Title: Proteins of the axoneme of Tetrahymena thermophila cilia (rows 1–197 of 3158)

The axoneme is the microtubule scaffold inside a motile cilium. It carries the dynein arms that drive beating, along with radial spokes and the central pair apparatus. Here cilia were detached from Tetrahymena thermophila by pH shock, and the axoneme was separated from the ciliary membrane and matrix.

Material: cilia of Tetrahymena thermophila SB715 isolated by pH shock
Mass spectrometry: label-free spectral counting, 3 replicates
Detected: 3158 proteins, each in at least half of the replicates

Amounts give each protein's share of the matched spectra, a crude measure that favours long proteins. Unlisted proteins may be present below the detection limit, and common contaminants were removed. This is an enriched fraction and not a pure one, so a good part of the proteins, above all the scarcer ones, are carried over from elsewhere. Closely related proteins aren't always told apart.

{"Rank": 1, "Gene or accession": "TUBB", "Protein name": "", "Share (ppm)": 25000}
{"Rank": 2, "Gene or accession": "TUBA", "Protein name": "", "Share (ppm)": 16000}
{"Rank": 3, "Gene or accession": "DYH4", "Protein name": "", "Share (ppm)": 14000}
{"Rank": 4, "Gene or accession": "DYH3", "Protein name": "", "Share (ppm)": 13000}
{"Rank": 5, "Gene or accession": "DYH5", "Protein name": "", "Share (ppm)": 12000}
{"Rank": 6, "Gene or accession": "SerH", "Protein name": "", "Share (ppm)": 7300}
{"Rank": 7, "Gene or accession": "DYH7", "Protein name": "", "Share (ppm)": 7200}
{"Rank": 8, "Gene or accession": "DYH6", "Protein name": "", "Share (ppm)": 6800}
{"Rank": 9, "Gene or accession": "DYH15", "Protein name": "", "Share (ppm)": 5400}
{"Rank": 10, "Gene or accession": "HYDIN", "Protein name": "", "Share (ppm)": 5300}
{"Rank": 11, "Gene or accession": "EEF2", "Protein name": "", "Share (ppm)": 5200}
{"Rank": 12, "Gene or accession": "DYH30", "Protein name": "", "Share (ppm)": 4100}
{"Rank": 13, "Gene or accession": "KdB1", "Protein name": "", "Share (ppm)": 4100}
{"Rank": 14, "Gene or accession": "DYH22", "Protein name": "", "Share (ppm)": 3800}
{"Rank": 15, "Gene or accession": "HSP90AA1", "Protein name": "", "Share (ppm)": 3800}
{"Rank": 16, "Gene or accession": "AK1-2", "Protein name": "", "Share (ppm)": 3800}
{"Rank": 17, "Gene or accession": "DYH16", "Protein name": "", "Share (ppm)": 3500}
{"Rank": 18, "Gene or accession": "DYH11", "Protein name": "", "Share (ppm)": 3400}
{"Rank": 19, "Gene or accession": "AK1-1", "Protein name": "", "Share (ppm)": 3300}
{"Rank": 20, "Gene or accession": "DPY30-1", "Protein name": "", "Share (ppm)": 2900}
{"Rank": 21, "Gene or accession": "EFhand-2", "Protein name": "", "Share (ppm)": 2800}
{"Rank": 22, "Gene or accession": "CFAP44-1", "Protein name": "", "Share (ppm)": 2700}
{"Rank": 23, "Gene or accession": "SPEF2", "Protein name": "", "Share (ppm)": 2700}
{"Rank": 24, "Gene or accession": "SPAG17", "Protein name": "", "Share (ppm)": 2700}
{"Rank": 25, "Gene or accession": "DYH24", "Protein name": "", "Share (ppm)": 2600}
{"Rank": 26, "Gene or accession": "SPATA5", "Protein name": "", "Share (ppm)": 2600}
{"Rank": 27, "Gene or accession": "TTHERM_00884620", "Protein name": "Trichohyalin-plectin-homology domain-containing protein", "Share (ppm)": 2600}
{"Rank": 28, "Gene or accession": "EF1A", "Protein name": "", "Share (ppm)": 2600}
{"Rank": 29, "Gene or accession": "CCDC81-1", "Protein name": "", "Share (ppm)": 2500}
{"Rank": 30, "Gene or accession": "DIC3", "Protein name": "", "Share (ppm)": 2400}
{"Rank": 31, "Gene or accession": "CFAP43", "Protein name": "", "Share (ppm)": 2400}
{"Rank": 32, "Gene or accession": "ACT1", "Protein name": "", "Share (ppm)": 2400}
{"Rank": 33, "Gene or accession": "DYH19", "Protein name": "", "Share (ppm)": 2300}
{"Rank": 34, "Gene or accession": "VMA1", "Protein name": "", "Share (ppm)": 2300}
{"Rank": 35, "Gene or accession": "TTHERM_00821790", "Protein name": "HECT domain ubiquitin transferase", "Share (ppm)": 2300}
{"Rank": 36, "Gene or accession": "CHC1", "Protein name": "", "Share (ppm)": 2300}
{"Rank": 37, "Gene or accession": "SMprotein", "Protein name": "", "Share (ppm)": 2300}
{"Rank": 38, "Gene or accession": "DYH2", "Protein name": "", "Share (ppm)": 2300}
{"Rank": 39, "Gene or accession": "CFAP58-3", "Protein name": "", "Share (ppm)": 2200}
{"Rank": 40, "Gene or accession": "IFT172", "Protein name": "", "Share (ppm)": 2100}
{"Rank": 41, "Gene or accession": "EPA1", "Protein name": "", "Share (ppm)": 2100}
{"Rank": 42, "Gene or accession": "CFAP61", "Protein name": "", "Share (ppm)": 2100}
{"Rank": 43, "Gene or accession": "DYH25", "Protein name": "", "Share (ppm)": 2100}
{"Rank": 44, "Gene or accession": "GNPDA1/2", "Protein name": "", "Share (ppm)": 2100}
{"Rank": 45, "Gene or accession": "MRNC57", "Protein name": "", "Share (ppm)": 2100}
{"Rank": 46, "Gene or accession": "CAPN-3", "Protein name": "", "Share (ppm)": 2000}
{"Rank": 47, "Gene or accession": "CCDC40", "Protein name": "", "Share (ppm)": 2000}
{"Rank": 48, "Gene or accession": "CCDC39", "Protein name": "", "Share (ppm)": 2000}
{"Rank": 49, "Gene or accession": "TTHERM_00205170", "Protein name": "Transport system kinase", "Share (ppm)": 2000}
{"Rank": 50, "Gene or accession": "ACO1-2", "Protein name": "", "Share (ppm)": 1900}
{"Rank": 51, "Gene or accession": "CFAP45", "Protein name": "", "Share (ppm)": 1900}
{"Rank": 52, "Gene or accession": "DYH14", "Protein name": "", "Share (ppm)": 1900}
{"Rank": 53, "Gene or accession": "CFAP58-1", "Protein name": "", "Share (ppm)": 1800}
{"Rank": 54, "Gene or accession": "TDH1", "Protein name": "", "Share (ppm)": 1800}
{"Rank": 55, "Gene or accession": "RSPH4A/6A-2", "Protein name": "", "Share (ppm)": 1800}
{"Rank": 56, "Gene or accession": "SPAG6", "Protein name": "", "Share (ppm)": 1800}
{"Rank": 57, "Gene or accession": "EPB1", "Protein name": "", "Share (ppm)": 1800}
{"Rank": 58, "Gene or accession": "DYH12", "Protein name": "", "Share (ppm)": 1700}
{"Rank": 59, "Gene or accession": "RSP3", "Protein name": "", "Share (ppm)": 1700}
{"Rank": 60, "Gene or accession": "TPHdomain", "Protein name": "", "Share (ppm)": 1700}
{"Rank": 61, "Gene or accession": "TTHERM_00497380", "Protein name": "Zinc-binding dehydrogenase family oxidoreductase", "Share (ppm)": 1700}
{"Rank": 62, "Gene or accession": "TTHERM_00864870", "Protein name": "MmgE/PrpD family protein", "Share (ppm)": 1600}
{"Rank": 63, "Gene or accession": "TTHERM_00725970", "Protein name": "Group 1 family glycosyltransferase", "Share (ppm)": 1600}
{"Rank": 64, "Gene or accession": "FTT18", "Protein name": "", "Share (ppm)": 1600}
{"Rank": 65, "Gene or accession": "CFAP54", "Protein name": "", "Share (ppm)": 1600}
{"Rank": 66, "Gene or accession": "MAATS1", "Protein name": "", "Share (ppm)": 1600}
{"Rank": 67, "Gene or accession": "EFhand-9", "Protein name": "", "Share (ppm)": 1600}
{"Rank": 68, "Gene or accession": "HSP70", "Protein name": "", "Share (ppm)": 1600}
{"Rank": 69, "Gene or accession": "TGP1", "Protein name": "", "Share (ppm)": 1600}
{"Rank": 70, "Gene or accession": "RPS4", "Protein name": "", "Share (ppm)": 1600}
{"Rank": 71, "Gene or accession": "MNS1", "Protein name": "", "Share (ppm)": 1600}
{"Rank": 72, "Gene or accession": "BBC73", "Protein name": "", "Share (ppm)": 1500}
{"Rank": 73, "Gene or accession": "TTC18", "Protein name": "", "Share (ppm)": 1500}
{"Rank": 74, "Gene or accession": "RACK1", "Protein name": "", "Share (ppm)": 1500}
{"Rank": 75, "Gene or accession": "CHDC2-1", "Protein name": "", "Share (ppm)": 1500}
{"Rank": 76, "Gene or accession": "EPC1", "Protein name": "", "Share (ppm)": 1500}
{"Rank": 77, "Gene or accession": "TTHERM_00926980", "Protein name": "Acetyl-CoA acyltransferase", "Share (ppm)": 1500}
{"Rank": 78, "Gene or accession": "RPS5", "Protein name": "", "Share (ppm)": 1500}
{"Rank": 79, "Gene or accession": "CCT3", "Protein name": "", "Share (ppm)": 1500}
{"Rank": 80, "Gene or accession": "CFAP53", "Protein name": "", "Share (ppm)": 1500}
{"Rank": 81, "Gene or accession": "ENO2", "Protein name": "", "Share (ppm)": 1500}
{"Rank": 82, "Gene or accession": "EF1BL1", "Protein name": "", "Share (ppm)": 1500}
{"Rank": 83, "Gene or accession": "AK1-3", "Protein name": "", "Share (ppm)": 1500}
{"Rank": 84, "Gene or accession": "ENKUR", "Protein name": "", "Share (ppm)": 1500}
{"Rank": 85, "Gene or accession": "IFT74", "Protein name": "", "Share (ppm)": 1400}
{"Rank": 86, "Gene or accession": "RPL26", "Protein name": "", "Share (ppm)": 1400}
{"Rank": 87, "Gene or accession": "SPAST", "Protein name": "", "Share (ppm)": 1400}
{"Rank": 88, "Gene or accession": "STOP", "Protein name": "", "Share (ppm)": 1400}
{"Rank": 89, "Gene or accession": "CFAP47-2", "Protein name": "", "Share (ppm)": 1400}
{"Rank": 90, "Gene or accession": "PACRG-1", "Protein name": "", "Share (ppm)": 1400}
{"Rank": 91, "Gene or accession": "CFAP52", "Protein name": "", "Share (ppm)": 1400}
{"Rank": 92, "Gene or accession": "IFT81", "Protein name": "", "Share (ppm)": 1400}
{"Rank": 93, "Gene or accession": "RPL8", "Protein name": "", "Share (ppm)": 1400}
{"Rank": 94, "Gene or accession": "TTHERM_00353280", "Protein name": "Adenosylhomocysteinase (EC 3.3.1.1) one-carbon metabolic process", "Share (ppm)": 1400}
{"Rank": 95, "Gene or accession": "PRS1", "Protein name": "", "Share (ppm)": 1400}
{"Rank": 96, "Gene or accession": "DIC6", "Protein name": "", "Share (ppm)": 1400}
{"Rank": 97, "Gene or accession": "TTHERM_00125530", "Protein name": "Uncharacterized protein", "Share (ppm)": 1400}
{"Rank": 98, "Gene or accession": "TRS1", "Protein name": "", "Share (ppm)": 1400}
{"Rank": 99, "Gene or accession": "RPL3", "Protein name": "", "Share (ppm)": 1300}
{"Rank": 100, "Gene or accession": "DYH35", "Protein name": "", "Share (ppm)": 1300}
{"Rank": 101, "Gene or accession": "TTHERM_00420030", "Protein name": "Phosphoenolpyruvate carboxykinase (ATP) (EC 4.1.1.49) gluconeogenesis", "Share (ppm)": 1300}
{"Rank": 102, "Gene or accession": "RPS3A", "Protein name": "", "Share (ppm)": 1300}
{"Rank": 103, "Gene or accession": "DIC2", "Protein name": "", "Share (ppm)": 1300}
{"Rank": 104, "Gene or accession": "TTHERM_00697090", "Protein name": "Uncharacterized protein", "Share (ppm)": 1300}
{"Rank": 105, "Gene or accession": "BBC118", "Protein name": "", "Share (ppm)": 1300}
{"Rank": 106, "Gene or accession": "ACO1-1", "Protein name": "", "Share (ppm)": 1300}
{"Rank": 107, "Gene or accession": "RPP0", "Protein name": "", "Share (ppm)": 1300}
{"Rank": 108, "Gene or accession": "DRC1/2", "Protein name": "", "Share (ppm)": 1300}
{"Rank": 109, "Gene or accession": "TTHERM_00550700", "Protein name": "Importin protein protein import into nucleus", "Share (ppm)": 1300}
{"Rank": 110, "Gene or accession": "VMA2", "Protein name": "", "Share (ppm)": 1300}
{"Rank": 111, "Gene or accession": "PACRG-2", "Protein name": "", "Share (ppm)": 1300}
{"Rank": 112, "Gene or accession": "EFHC1/2-2", "Protein name": "", "Share (ppm)": 1300}
{"Rank": 113, "Gene or accession": "TTHERM_00977740", "Protein name": "Uncharacterized protein", "Share (ppm)": 1300}
{"Rank": 114, "Gene or accession": "PGK1", "Protein name": "", "Share (ppm)": 1300}
{"Rank": 115, "Gene or accession": "TTHERM_01014750", "Protein name": "Chaperone protein DnaK protein folding", "Share (ppm)": 1300}
{"Rank": 116, "Gene or accession": "RPL13", "Protein name": "", "Share (ppm)": 1300}
{"Rank": 117, "Gene or accession": "AK2-1", "Protein name": "", "Share (ppm)": 1300}
{"Rank": 118, "Gene or accession": "PGM1", "Protein name": "", "Share (ppm)": 1300}
{"Rank": 119, "Gene or accession": "RSPH3-1", "Protein name": "", "Share (ppm)": 1300}
{"Rank": 120, "Gene or accession": "CASC1", "Protein name": "", "Share (ppm)": 1300}
{"Rank": 121, "Gene or accession": "HSP60", "Protein name": "", "Share (ppm)": 1300}
{"Rank": 122, "Gene or accession": "IDP2�", "Protein name": "", "Share (ppm)": 1300}
{"Rank": 123, "Gene or accession": "MDH1", "Protein name": "", "Share (ppm)": 1200}
{"Rank": 124, "Gene or accession": "PRKAR1A", "Protein name": "", "Share (ppm)": 1200}
{"Rank": 125, "Gene or accession": "TTHERM_01049200", "Protein name": "Glutamate dehydrogenase cellular amino acid metabolic process", "Share (ppm)": 1200}
{"Rank": 126, "Gene or accession": "CAND1/2", "Protein name": "", "Share (ppm)": 1200}
{"Rank": 127, "Gene or accession": "RPL5", "Protein name": "", "Share (ppm)": 1200}
{"Rank": 128, "Gene or accession": "FAM166-1", "Protein name": "", "Share (ppm)": 1200}
{"Rank": 129, "Gene or accession": "AARS", "Protein name": "", "Share (ppm)": 1200}
{"Rank": 130, "Gene or accession": "TTHERM_00302040", "Protein name": "Insulysin, insulin-degrading enzyme", "Share (ppm)": 1200}
{"Rank": 131, "Gene or accession": "FSF1", "Protein name": "", "Share (ppm)": 1200}
{"Rank": 132, "Gene or accession": "KARS", "Protein name": "", "Share (ppm)": 1200}
{"Rank": 133, "Gene or accession": "CAGE1", "Protein name": "", "Share (ppm)": 1200}
{"Rank": 134, "Gene or accession": "UBA1", "Protein name": "", "Share (ppm)": 1200}
{"Rank": 135, "Gene or accession": "TTHERM_000522989", "Protein name": "Uncharacterized protein", "Share (ppm)": 1200}
{"Rank": 136, "Gene or accession": "AAC1", "Protein name": "", "Share (ppm)": 1100}
{"Rank": 137, "Gene or accession": "ILS1", "Protein name": "", "Share (ppm)": 1100}
{"Rank": 138, "Gene or accession": "DLD", "Protein name": "", "Share (ppm)": 1100}
{"Rank": 139, "Gene or accession": "TTHERM_00139700", "Protein name": "Uncharacterized protein", "Share (ppm)": 1100}
{"Rank": 140, "Gene or accession": "IFT144", "Protein name": "", "Share (ppm)": 1100}
{"Rank": 141, "Gene or accession": "RPL10A", "Protein name": "", "Share (ppm)": 1100}
{"Rank": 142, "Gene or accession": "CCDC146-1", "Protein name": "", "Share (ppm)": 1100}
{"Rank": 143, "Gene or accession": "TTHERM_00045060", "Protein name": "IQ calmodulin-binding motif protein", "Share (ppm)": 1100}
{"Rank": 144, "Gene or accession": "TTHERM_00695650", "Protein name": "AMP-dependent synthetase/ligase", "Share (ppm)": 1100}
{"Rank": 145, "Gene or accession": "CFAP58-2", "Protein name": "", "Share (ppm)": 1100}
{"Rank": 146, "Gene or accession": "PABC", "Protein name": "", "Share (ppm)": 1100}
{"Rank": 147, "Gene or accession": "TTHERM_00425820", "Protein name": "Uncharacterized protein", "Share (ppm)": 1100}
{"Rank": 148, "Gene or accession": "GAS8", "Protein name": "", "Share (ppm)": 1100}
{"Rank": 149, "Gene or accession": "TTHERM_00316370", "Protein name": "LRRC48 protein", "Share (ppm)": 1100}
{"Rank": 150, "Gene or accession": "CFAP69", "Protein name": "", "Share (ppm)": 1100}
{"Rank": 151, "Gene or accession": "TCP1", "Protein name": "", "Share (ppm)": 1100}
{"Rank": 152, "Gene or accession": "ATP1", "Protein name": "", "Share (ppm)": 1100}
{"Rank": 153, "Gene or accession": "TTHERM_00393070", "Protein name": "Uncharacterized protein", "Share (ppm)": 1100}
{"Rank": 154, "Gene or accession": "TTHERM_01207650", "Protein name": "ODAD1 central coiled coil region domain-containing protein", "Share (ppm)": 1100}
{"Rank": 155, "Gene or accession": "LSC2�", "Protein name": "", "Share (ppm)": 1100}
{"Rank": 156, "Gene or accession": "RPS6", "Protein name": "", "Share (ppm)": 1100}
{"Rank": 157, "Gene or accession": "PYK1", "Protein name": "", "Share (ppm)": 1100}
{"Rank": 158, "Gene or accession": "ATP2", "Protein name": "", "Share (ppm)": 1100}
{"Rank": 159, "Gene or accession": "TTHERM_01092380", "Protein name": "MSP (Major sperm protein) domain protein", "Share (ppm)": 1100}
{"Rank": 160, "Gene or accession": "TTHERM_00112730", "Protein name": "Scp-like extracellular protein, putative", "Share (ppm)": 1000}
{"Rank": 161, "Gene or accession": "MRNO21", "Protein name": "", "Share (ppm)": 1000}
{"Rank": 162, "Gene or accession": "TTHERM_00180960", "Protein name": "Transmembrane protein, putative", "Share (ppm)": 1000}
{"Rank": 163, "Gene or accession": "TrkA", "Protein name": "", "Share (ppm)": 1000}
{"Rank": 164, "Gene or accession": "DNAL1", "Protein name": "", "Share (ppm)": 1000}
{"Rank": 165, "Gene or accession": "IFT139", "Protein name": "", "Share (ppm)": 1000}
{"Rank": 166, "Gene or accession": "CIT1", "Protein name": "", "Share (ppm)": 1000}
{"Rank": 167, "Gene or accession": "TTHERM_00616340", "Protein name": "Serine/threonine-protein phosphatase 2A 65 kDa regulatory subunit A alpha", "Share (ppm)": 1000}
{"Rank": 168, "Gene or accession": "VARS1/2", "Protein name": "", "Share (ppm)": 1000}
{"Rank": 169, "Gene or accession": "TTHERM_00666640", "Protein name": "3-hydroxyacyl-CoA dehydrogenase fatty acid metabolic process", "Share (ppm)": 1000}
{"Rank": 170, "Gene or accession": "CCP1", "Protein name": "", "Share (ppm)": 1000}
{"Rank": 171, "Gene or accession": "jacalin-1", "Protein name": "", "Share (ppm)": 1000}
{"Rank": 172, "Gene or accession": "PSMD1", "Protein name": "", "Share (ppm)": 1000}
{"Rank": 173, "Gene or accession": "TTHERM_00011440", "Protein name": "Peptidase family M49 protein", "Share (ppm)": 1000}
{"Rank": 174, "Gene or accession": "MRK1", "Protein name": "", "Share (ppm)": 1000}
{"Rank": 175, "Gene or accession": "QARS", "Protein name": "", "Share (ppm)": 1000}
{"Rank": 176, "Gene or accession": "TTHERM_01004930", "Protein name": "Metallopeptidase family M24 containing protein", "Share (ppm)": 990}
{"Rank": 177, "Gene or accession": "TTHERM_00237560", "Protein name": "AMP-dependent synthetase/ligase", "Share (ppm)": 990}
{"Rank": 178, "Gene or accession": "TTHERM_01084110", "Protein name": "Glutamine synthetase (EC 6.3.1.2) glutamine biosynthetic process", "Share (ppm)": 990}
{"Rank": 179, "Gene or accession": "TTHERM_00492760", "Protein name": "Uncharacterized protein", "Share (ppm)": 990}
{"Rank": 180, "Gene or accession": "CCDC96", "Protein name": "", "Share (ppm)": 990}
{"Rank": 181, "Gene or accession": "CFAP46", "Protein name": "", "Share (ppm)": 980}
{"Rank": 182, "Gene or accession": "RSPH4A/6A-1", "Protein name": "", "Share (ppm)": 980}
{"Rank": 183, "Gene or accession": "CCT2", "Protein name": "", "Share (ppm)": 980}
{"Rank": 184, "Gene or accession": "IQUB", "Protein name": "", "Share (ppm)": 980}
{"Rank": 185, "Gene or accession": "TTHERM_01179840", "Protein name": "Ankyrin repeat protein", "Share (ppm)": 980}
{"Rank": 186, "Gene or accession": "DNALI1-2", "Protein name": "", "Share (ppm)": 970}
{"Rank": 187, "Gene or accession": "TTHERM_00649240", "Protein name": "Growth-arrest-specific microtubule-binding protein cell motility", "Share (ppm)": 970}
{"Rank": 188, "Gene or accession": "TTHERM_00899460", "Protein name": "Peroxisomal 3-ketoacyl-CoA thiolase B", "Share (ppm)": 970}
{"Rank": 189, "Gene or accession": "PSMD2", "Protein name": "", "Share (ppm)": 970}
{"Rank": 190, "Gene or accession": "CFAP57A", "Protein name": "Cilia- and flagella-associated protein 57 A", "Share (ppm)": 970}
{"Rank": 191, "Gene or accession": "GLC3", "Protein name": "", "Share (ppm)": 960}
{"Rank": 192, "Gene or accession": "RPS2", "Protein name": "", "Share (ppm)": 960}
{"Rank": 193, "Gene or accession": "BBC23", "Protein name": "", "Share (ppm)": 960}
{"Rank": 194, "Gene or accession": "TTHERM_00189080", "Protein name": "Rab GDP dissociation inhibitor protein transport", "Share (ppm)": 960}
{"Rank": 195, "Gene or accession": "TTHERM_00633390", "Protein name": "CPC1/SPEF2 domain-containing protein", "Share (ppm)": 960}
{"Rank": 196, "Gene or accession": "TTHERM_00043920", "Protein name": "Uncharacterized protein", "Share (ppm)": 950}
{"Rank": 197, "Gene or accession": "TTHERM_000128319", "Protein name": "Amylo-alpha-1,6-glucosidase\" glycogen catabolic process", "Share (ppm)": 930}

After α- and β-tubulin, the list is led by axonemal dynein heavy chains. Central-pair and other axonemal proteins follow, including HYDIN, SPEF2, SPAG17, CFAP43, CFAP44 and the CCDC39/CCDC40 ruler complex. Adenylate kinases, which supply ATP to the dyneins, also rank highly.